Mus musculus Figla (Factor in the germline alpha)

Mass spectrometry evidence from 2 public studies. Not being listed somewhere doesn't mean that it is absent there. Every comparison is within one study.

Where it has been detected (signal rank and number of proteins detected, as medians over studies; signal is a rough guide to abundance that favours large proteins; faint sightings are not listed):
- mini-oocytes: no. 4000 of 6000 (1 study)

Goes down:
- postnatal day 5 vs day 2 — oocytes isolated from mouse ovaries — 1.9× (n=6)
- postnatal day 10 vs day 5 — oocytes isolated from mouse ovaries — 1.7× (n=6)
- postnatal day 15 vs day 10 — oocytes isolated from mouse ovaries — quantified only in P10 (n=6)